## ZFYVE1 (Zinc finger FYVE domain-containing protein 1), Sus scrofa

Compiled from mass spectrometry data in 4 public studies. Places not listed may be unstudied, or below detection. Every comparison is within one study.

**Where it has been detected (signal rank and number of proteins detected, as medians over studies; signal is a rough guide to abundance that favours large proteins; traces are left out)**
* granulosa cells — no. 2600 of 4300 (1 study)
* caudate nucleus — no. 3000 of 5100 (1 study)
* cerebral cortex — no. 2800 of 4600 (1 study)
* anterior pituitary cells — no. 4300 of 6400 (1 study)
* pancreatic ductal organoids — no. 5200 of 8300 (1 study)